# lrpA, HTH-type transcriptional regulator LrpA, Bacillus subtilis

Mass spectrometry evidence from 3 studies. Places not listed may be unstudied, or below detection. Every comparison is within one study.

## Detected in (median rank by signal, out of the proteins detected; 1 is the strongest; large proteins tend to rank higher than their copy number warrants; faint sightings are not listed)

- cultured cells [#1100 of 2200 (1 study)]
- spores and germinating cells [#920 of 1500 (1 study)]

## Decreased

- Bacillus subtilis PY79 cells with clean deletion of rsbRA-rsbS and all other stressosome components; 3% ethanol (60 min) vs untreated, in stressosome deletion strain: quantified only in Deletion untreated (n=3)